Title: Proteins near the NRL5 P335L mutant in Arabidopsis seedlings on control plates: mutant NRL5-miniTurbo versus a free YFP-miniTurbo control

The P335L substitution disables the NPH3 domain of NRL5. The mutant protein accumulates to a similar level but no longer rescues the nrl5 mutant's sensitivity to low water potential. The mutant NRL5 fused to the biotin ligase miniTurbo was expressed from the native promoter in an nrl5 mutant, and proteins biotinylated by it were captured on streptavidin. These are compared with pull-downs from seedlings expressing YFP-miniTurbo from the same promoter, all on ordinary agar plates.

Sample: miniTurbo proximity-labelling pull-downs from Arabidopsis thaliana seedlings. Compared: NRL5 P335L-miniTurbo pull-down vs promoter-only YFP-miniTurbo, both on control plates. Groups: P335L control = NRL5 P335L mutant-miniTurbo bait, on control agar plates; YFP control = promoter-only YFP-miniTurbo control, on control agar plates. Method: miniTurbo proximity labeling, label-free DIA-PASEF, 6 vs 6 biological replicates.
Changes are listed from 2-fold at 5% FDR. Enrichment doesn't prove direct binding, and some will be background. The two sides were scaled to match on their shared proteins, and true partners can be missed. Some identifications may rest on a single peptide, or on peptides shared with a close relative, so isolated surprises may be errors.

Of 1684 proteins tested, 84 were enriched.

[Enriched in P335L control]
• At1g67900, BTB/POZ domain-containing protein At1g67900 [Q9C9V6] — 1200×, 4/4 agree
• PIN7, Auxin efflux carrier component 7 [Q940Y5] — 170×, 2/2 agree
• NPY5, Phototropic-responsive NPH3 family protein NPY5 [Q0WL52] — 100×, 3/3 agree
• At3g26490, BTB/POZ domain-containing protein At3g26490 [Q9LIM6] — 100×, 3/3 agree
• PIN3, Auxin efflux carrier component 3 [Q9S7Z8] — 83×, 3/3 agree
• PIN4, Auxin efflux carrier component 4 [Q8RWZ6] — 66×, 2/2 agree
• PBL10, Probable serine/threonine-protein kinase PBL10 [P46573] — 23×, 5/5 agree
• PBL16, Probable serine/threonine-protein kinase PBL16 [Q9FM85] — 21×, 6/6 agree
• HIPP34, Heavy metal-associated isoprenylated plant protein 34 [Q0WV37] — 14×, 2/2 agree
• CST, Probable serine/threonine-protein kinase CST [P27450] — 13×, 6/6 agree
• At1g16860, Uncharacterized membrane protein At1g16860 [Q9FZ45] — 11×, 5/5 agree
• At5g07910, Leucine-rich repeat (LRR) family protein [AT5G07910] — 11×, 2/2 agree
• At1g11330, G-type lectin S-receptor-like serine/threonine-protein kinase At1g11330 [Q9SXB8] — 10×, 6/6 agree
• SUC1, Sucrose transport protein SUC1 [Q39232] — 8.9×, 6/6 agree
• At1g53050, F8L10.9 protein [AT1G53050] — 8.3×, 3/3 agree
• RKL1/RLK902, Probable inactive receptor kinase At1g48480 [Q9LP77] — 8×, 2/2 agree
• PBL17, Probable serine/threonine-protein kinase PBL17 [Q8H1E3] — 7.9×, 6/6 agree
• At5g47800, BTB/POZ domain-containing protein At5g47800 [Q9FIK1] — 7.6×, 2/2 agree
• SUC2, Sucrose transport protein SUC2 [Q39231] — 7.5×, 6/6 agree
• At1g54610, Probable serine/threonine-protein kinase At1g54610 [Q9ZVM9] — 7.4×, 5/5 agree
• At5g64850, (thale cress) hypothetical protein [AT5G64850] — 7.1×, 5/5 agree
• At1g10140, At1g10140 [AT1G10140] — 6.9×, 2/2 agree
• At1g03740, Protein kinase superfamily protein [AT1G03740] — 6.7×, 3/3 agree
• FH6, Formin-like protein 6 [Q9FJX6] — 6.6×, 4/4 agree
• RIN4, RPM1-interacting protein 4 [Q8GYN5] — 6.5×, 5/5 agree
• HPCA1, Leucine-rich repeat receptor protein kinase HPCA1 [Q8GZ99] — 6.1×, 5/5 agree
• At1g11300, G-type lectin S-receptor-like serine/threonine-protein kinase At1g11300 [Q9SXB4] — 5.7×, 6/6 agree
• AHA6, ATPase 6, plasma membrane-type [Q9SH76] — 5.4×, 2/2 agree
• At5g48800, BTB/POZ domain-containing protein At5g48800 [Q9FKB6] — 5.2×, 6/6 agree
• RPT2, Root phototropism protein 2 [Q682S0] — 4.9×, 6/6 agree
• CBC1, Serine/threonine-protein kinase 54 [Q9SSA4] — 4.7×, 5/5 agree
• SYP132, Syntaxin-132 [Q8VZU2] — 4.6×, 6/6 agree
• At5g38990, Probable receptor-like protein kinase At5g38990 [Q9FID9] — 4.2×, 6/6 agree
• CRK1, CDPK-related kinase 1 [O80673] — 4.2×, 2/2 agree
• LRR-RLK, Probable leucine-rich repeat receptor-like serine/threonine-protein kinase At3g14840 [C0LGN2] — 4.1×, 6/6 agree
• RPT3, Root phototropism protein 3 [Q9FMF5] — 4×, 6/6 agree
• At1g72550, Phenylalanine--tRNA ligase beta subunit, cytoplasmic [Q9SGE9] — 3.9×, 5/5 agree
• CKL2, Casein kinase 1-like protein 2 [Q9CAI5] — 3.9×, 5/5 agree
• At5g38840, FHA domain-containing protein [AT5G38840] — 3.7×, 2/2 agree
• PTI12, PTI1-like tyrosine-protein kinase 2 [O49339] — 3.7×, 2/2 agree
• At5g09960, (thale cress) hypothetical protein [AT5G09960] — 3.6×, 4/4 agree
• XBAT35, Putative E3 ubiquitin-protein ligase XBAT35 [Q4FE47] — 3.5×, 5/5 agree
• AHA2, ATPase 2, plasma membrane-type [P19456] — 3.5×, 6/6 agree
• AHA1, ATPase 1, plasma membrane-type [P20649] — 3.4×, 6/6 agree
• CBC2, Serine/threonine-protein kinase 52 [Q9FGB1] — 3.3×, 6/6 agree
• HIR2, Hypersensitive-induced response protein 2 [Q9CAR7] — 3.3×, 3/3 agree
• At3g27350, Transcriptional regulator ATRX-like protein [AT3G27350] — 3.3×, 3/3 agree
• At5g04550, (thale cress) hypothetical protein [AT5G04550] — 3.2×, 6/6 agree
• PIP1-3, Aquaporin PIP1-3 [Q08733] — 3.2×, 3/3 agree
• CPK9, Calcium-dependent protein kinase 9 [Q38868] — 3.2×, 3/3 agree
• FER, Receptor-like protein kinase FERONIA [Q9SCZ4] — 3.1×, 6/6 agree
• PTI11, PTI1-like tyrosine-protein kinase 1 [Q8H1G6] — 3.1×, 3/3 agree
• ACA8, Calcium-transporting ATPase 8, plasma membrane-type [Q9LF79] — 3×, 3/3 agree
• PIP2-7, Aquaporin PIP2-7 [P93004] — 3×, 6/6 agree
• At4g15610, CASP-like protein 1D1 [Q9FE29] — 3×, 3/3 agree
• PERK1, Proline-rich receptor-like protein kinase PERK1 [Q9LV48] — 3×, 6/6 agree
• TMK4, Receptor-like kinase TMK4 [Q9LK43] — 2.9×, 6/6 agree
• At3g48200, Transmembrane protein [AT3G48200] — 2.9×, 3/3 agree
• At1g53430, Probable LRR receptor-like serine/threonine-protein kinase At1g53430 [C0LGG8] — 2.8×, 5/5 agree
• PIP1-2, Aquaporin PIP1-2 [Q06611] — 2.8×, 6/6 agree
• RPS5B, Small ribosomal subunit protein uS7y [P51427] — 2.8×, 5/5 agree
• LRK10L-1.1, LEAF RUST 10 DISEASE-RESISTANCE LOCUS RECEPTOR-LIKE PROTEIN KINASE-like 1.1 [Q9C6K9] — 2.8×, 5/6 agree
• PSI1, Protein PSK SIMULATOR 1 [Q9XID5] — 2.8×, 4/4 agree
• CIPK26, CBL-interacting serine/threonine-protein kinase 26 [Q84VQ3] — 2.7×, 5/5 agree
• AGD3, ADP-ribosylation factor GTPase-activating protein AGD3 [Q5W7F2] — 2.7×, 4/4 agree
• SCAMP4, Secretory carrier-associated membrane protein 4 [Q9C6X2] — 2.6×, 6/6 agree
• At3g63260, non-specific serine/threonine protein kinase [AT3G63260] — 2.6×, 6/6 agree
• SR1IP1, BTB/POZ domain-containing protein SR1IP1 [Q66GP0] — 2.5×, 6/6 agree
• BSK5, Serine/threonine-protein kinase BSK5 [Q9FIL1] — 2.5×, 3/3 agree
• CPK21, Calcium-dependent protein kinase 21 [Q9ZSA2] — 2.5×, 6/6 agree
• PIP2-1, Aquaporin PIP2-1 [P43286] — 2.4×, 6/6 agree
• ABCB20, ABC transporter B family member 20 [Q9M3B9] — 2.4×, 4/4 agree
• CRK41, Cysteine-rich receptor-like protein kinase 41 [O23081] — 2.3×, 4/4 agree
• RPS27AA/RPS27AB/RPS27AC, Ubiquitin-ribosomal protein eS31z fusion protein [P59271] — 2.2×, 6/6 agree
• VHA-d1/VHA-d2, V-type proton ATPase subunit d1 [Q9LJI5] — 2.2×, 3/3 agree
• DAP, LL-diaminopimelate aminotransferase, chloroplastic [Q93ZN9] — 2.1×, 5/5 agree
• AHA11, ATPase 11, plasma membrane-type [Q9LV11] — 2.1×, 6/6 agree
• At2g20050/At2g20040, Protein phosphatase 2C and cyclic nucleotide-binding/kinase domain-containing protein [Q9SL76] — 2.1×, 5/5 agree
• BGLU18, Beta-D-glucopyranosyl abscisate beta-glucosidase [Q9SE50] — 2×, 3/3 agree
• At2g02170, Remorin family protein [AT2G02170] — 2×, 5/5 agree
• PIP1-1, Aquaporin PIP1-1 [P61837] — 2×, 6/6 agree

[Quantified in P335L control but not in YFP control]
• NPY3, Phototropic-responsive NPH3 family protein NPY3 [Q9FN09] — 6/6 replicates
• PIN6, Auxin efflux carrier component 6 [Q9SQH6] — 5/6 replicates
• PBL11, Probable serine/threonine-protein kinase PBL11 [P43293] — 5/6 replicates

The mutant bait still sits near NPH3-family proteins (NPY5; NPY3 detected only with the bait), PIN3, PIN4 and PIN7, with PIN6 also detected only with the bait. It is likewise near plasma membrane kinases and the proton pump AHA6, so the mutant still reaches the cell membrane. Loss of function therefore does not appear to come from loss of membrane targeting.